# MTHFD1, C-1-tetrahydrofolate synthase, cytoplasmic, Bos taurus [A4FUD0]

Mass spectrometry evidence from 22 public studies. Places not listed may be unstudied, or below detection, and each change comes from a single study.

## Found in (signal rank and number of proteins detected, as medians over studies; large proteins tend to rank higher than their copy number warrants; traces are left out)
- 4-6 cell embryo: rank 27 of 1600 (1 study)
- MDBK cells: rank 45 of 3100 (1 study)
- embryo: rank 35 of 1700 (1 study)
- 8-12 cell embryo: rank 36 of 1600 (1 study)
- MDBK cells (Bos taurus with Caprine alphaherpesvirus 1): rank 56 of 3100 (1 study)
- rumen epithelium: rank 65 of 3000 (1 study)
- kidney: rank 110 of 5200 (1 study)
- oocytes: rank 60 of 700 (2 studies, 21 to 99)
- blastocyst: rank 150 of 2200 (2 studies, 42 to 250)
- arcuate nucleus: rank 490 of 4300 (1 study)
- myoblasts: rank 570 of 4800 (1 study)
- testis: rank 580 of 4400 (1 study)
- endometrial epithelial cells: rank 360 of 1700 (1 study)
- anterior pituitary: rank 740 of 3800 (1 study)
- cumulus cells: rank 820 of 2100 (1 study)
- granulosa cells: rank 1200 of 4100 (1 study)
- skeletal muscle: rank 630 of 940 (1 study)
- corpus luteum: rank 920 of 1700 (1 study)
- sperm: rank 1600 of 2500 (1 study)

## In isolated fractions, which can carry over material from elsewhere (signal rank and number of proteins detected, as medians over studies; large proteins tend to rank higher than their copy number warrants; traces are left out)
- liver, membranes: rank 38 of 1000 (1 study)
- BL20 cells, extracellular vesicles (Bos taurus with Theileria annulata): rank 63 of 810 (1 study)
- ovarian cortex, decellularized extracellular matrix: rank 540 of 1900 (1 study)
- oviduct, decellularized extracellular matrix: rank 690 of 2500 (1 study)

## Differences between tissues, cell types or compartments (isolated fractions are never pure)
- insoluble fraction of lens cortex fiber cells from bovine lenses | outer cortex region 1 vs outer cortex region 2 | 3.8x higher (n=4)